# fepA Ferrienterobactin receptor, Escherichia coli

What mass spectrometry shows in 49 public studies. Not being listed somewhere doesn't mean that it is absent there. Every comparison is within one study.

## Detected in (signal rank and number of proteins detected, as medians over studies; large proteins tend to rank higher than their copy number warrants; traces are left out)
cultured cells: #620 of 1800 (34 studies, middle half 250 to 1100)
cultured cells (Escherichia coli with Escherichia virus T7): #770 of 2700 (1 study)
biofilm: #1000 of 2100 (2 studies, 440 to 1600)
cultured cells (Escherichia coli with Piromyces finnis): #1100 of 1600 (1 study)
SNU-C5 cells (Homo sapiens with Escherichia coli): #2800 of 9100 (1 study)

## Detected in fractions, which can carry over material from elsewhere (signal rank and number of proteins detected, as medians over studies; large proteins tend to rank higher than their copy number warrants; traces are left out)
culture medium (Escherichia phage lambda with Escherichia coli): #53 of 1500 (1 study)
cultured cells, insoluble fraction: #140 of 2100 (1 study)
cultured cells, membrane vesicles, gradient fraction 10: #150 of 1100 (1 study)
cultured cells, protein aggregates: #220 of 2400 (1 study)
cultured cells, membrane vesicles: #180 of 1500 (1 study)
cultured cells, extracellular vesicles: #140 of 660 (2 studies, 75 to 200)
cultured cells, membrane vesicles, gradient fraction 8: #250 of 2000 (1 study)
cultured cells, membranes: #250 of 1600 (2 studies, 4 to 500)
cultured cells, membrane vesicles, gradient fraction 11: #320 of 1900 (1 study)
cultured cells, membrane vesicles, gradient fraction 7: #380 of 2000 (1 study)
cultured cells, membrane vesicles, gradient fraction 6: #500 of 2000 (1 study)

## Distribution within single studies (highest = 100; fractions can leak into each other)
fractions of cultured cells: membrane vesicles 100, membrane vesicles, gradient fraction 10 94, membrane vesicles, gradient fraction 8 92, membrane vesicles, gradient fraction 11 68, down to membrane vesicles, gradient fraction 2 16
fractions of cultured cells: Tris/SDS-soluble fraction 100, Tris/Triton X-100-soluble fraction 1

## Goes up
periplasmic hGH production (DsbA signal peptide) vs empty vector, in Escherichia coli W3110 Δrha cells carrying a rhamnose-inducible expression vector, grown in LB: quantified only in DsbA-hGH (n=3)
periplasmic hGH production (Hbp signal peptide) vs empty vector, in Escherichia coli W3110 Δrha cells carrying a rhamnose-inducible expression vector, grown in LB: quantified only in Hbp-hGH (n=3)
fur deletion vs wild type, anaerobic growth, in uropathogenic Escherichia coli CFT073 cells grown in MOPS glucose minimal medium: 700x (n=3)
fur ryhB double deletion vs wild type, anaerobic growth, in uropathogenic Escherichia coli CFT073 cells grown in MOPS glucose minimal medium: 340x (n=3)
fur ryhB double deletion vs wild type, aerobic growth, in uropathogenic Escherichia coli CFT073 cells grown in MOPS glucose minimal medium: 130x (n=3)
aerobic vs anaerobic growth, wild type, in uropathogenic Escherichia coli CFT073 cells grown in MOPS glucose minimal medium: 4x (n=3); this study has 5 more such comparisons
90 min outgrowth vs stationary phase (0 min), in Escherichia coli K-12 cells growing in LB: 15x (n=2)
hfq deletion vs wild type, in Escherichia coli K-12 MG1655 cells grown in Gutnick minimal medium and nitrogen-starved for 24 h: 5.1x (n=3)
2,2'-dipyridyl (iron chelation) vs no chelator, in tusA deletion, in Escherichia coli BW25113 cells grown anaerobically in LB with nitrate: quantified only in ΔtusA + dipyridyl (n=3)
K4M-derived strains (cnFDH) vs K4e parent (psFDH), during mevalonate production, in formatotrophic engineered Escherichia coli strains carrying a mevalonate pathway plasmid, grown on formate and glucose: 3.2x (n=4)
K4M* strain vs K4e parental strain, during mevalonate production, in engineered formatotrophic Escherichia coli K4 strains carrying the mevalonate pathway plasmid: 2.4x (n=4)
evolved K4Me1 vs K4e parental strain, during mevalonate production, in engineered formatotrophic Escherichia coli K4 strains carrying the mevalonate pathway plasmid: 4.9x (n=4)
evolved K4Me2 vs K4e parental strain, during mevalonate production, in engineered formatotrophic Escherichia coli K4 strains carrying the mevalonate pathway plasmid: 2.9x (n=4)
argR deletion vs wild type, both in glucose plus L-arginine, in Escherichia coli BW25113 cells grown in M9 minimal medium: 1.7x (n=3)
tolC ybjP double deletion vs wild type, exponential phase, in Escherichia coli BW25113 cells grown in Mueller Hinton broth, exponential phase: 4x (n=3)
tolC ybjP double deletion vs wild type, stationary phase, in Escherichia coli BW25113 cells grown in Mueller Hinton broth, stationary phase: 9.5x (n=3)
tsp deletion vs wild type, in Escherichia coli K-12 MG1655 cells in late stationary phase LB culture: 1.7x (n=3)
EPEC-0 infection (2 h) vs uninfected, in human SNU-C5 colorectal cancer cells: 6.8x (n=2)
EPEC-1 infection (2 h) vs uninfected, in human SNU-C5 colorectal cancer cells: 34x (n=2)
EPEC-2 infection (2 h) vs uninfected, in human SNU-C5 colorectal cancer cells: 27x (n=2)
EPEC-1 TirAA infection (2 h) vs uninfected, in human SNU-C5 colorectal cancer cells: 41x (n=2)

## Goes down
editing-deficient IleRS vs wild-type IleRS, both with clpB deletion and valine added, in Escherichia coli K-12 cells: 4.4x (n=4)
editing-deficient IleRS vs wild-type IleRS, both with clpB deletion and norvaline added, in Escherichia coli K-12 cells: 4.5x (n=4)
valine added vs no addition, editing-deficient IleRS with clpB deletion, in Escherichia coli K-12 cells: 3.8x (n=4)
norvaline added vs no addition, editing-deficient IleRS with clpB deletion, in Escherichia coli K-12 cells: 3.4x (n=4); this study has 2 more such comparisons
exponential phase vs lag phase, in Escherichia coli K-12 DH5α cells grown in M9LB medium: 2.3x (n=3)
exponential phase vs lag phase, in OOPS interphase (protein-RNA adducts) from UV-cross-linked Escherichia coli K-12 DH5α cells grown in M9LB medium: 1.6x (n=3)
nitroxoline-resistant mutant M1 vs wild type, in Escherichia coli ATCC 25922 grown to early stationary phase in Mueller-Hinton broth: 10x (n=4)
nitroxoline-resistant mutant M7 vs wild type, in Escherichia coli ATCC 25922 grown to early stationary phase in Mueller-Hinton broth: 2.6x (n=4)
nitroxoline-resistant mutant M10 vs wild type, in Escherichia coli ATCC 25922 grown to early stationary phase in Mueller-Hinton broth: 6.4x (n=4)
lon E240K suppressor vs rnpA49 parent, both at 30 C, in Escherichia coli K-12 MG1655 cultures: 2.7x (n=2)
lon E240K suppressor vs rnpA49 parent, both at 40 C, in Escherichia coli K-12 MG1655 cultures: 4.5x (n=2)
5x rnpA49 amplification vs rnpA49 parent, both at 30 C, in Escherichia coli K-12 MG1655 cultures: 1.5x (n=2)
5x rnpA49 amplification vs rnpA49 parent, both at 40 C, in Escherichia coli K-12 MG1655 cultures: 1.9x (n=2)
recA deletion vs wild type, both treated with ciprofloxacin, in Escherichia coli clinical isolate FI14 cultures in LB medium: 2.1x (n=6)
corramycin (0.125x MIC) vs DMSO, in Escherichia coli ATCC 25922 cells grown in LB to early stationary phase: 2.1x (n=4)
glucose plus casamino acids vs glucose only, wild type, in Escherichia coli BW25113 cells grown in M9 minimal medium: 2.2x (n=3)
glucose plus casamino acids vs glucose only, argR deletion, in Escherichia coli BW25113 cells grown in M9 minimal medium: 2.5x (n=3)
glucose plus casamino acids vs glucose only, strain LY177, in Escherichia coli cells grown in M9 minimal medium: 2.6x (n=3)
Resc4 expression vs natural metC expression, in soluble fraction of E. coli delta metC cells grown in minimal medium to stationary phase: 3.1x (n=3)

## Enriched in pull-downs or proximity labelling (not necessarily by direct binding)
PL6 probe enrichment vs DMSO, in probe-labelled proteins enriched from live Escherichia coli K12 ΔpdxJ cells: quantified only in PL6 (n=3)

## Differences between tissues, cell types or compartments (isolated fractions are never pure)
Tris/SDS-soluble fraction vs Tris-soluble fraction, in Escherichia coli K-12 MG1655 cells grown in LB to early stationary phase: quantified only in SDS-soluble (n=3)
outer membrane vesicles vs parent whole bacteria, in Escherichia coli cultured cells: 2.2x lower (n=3)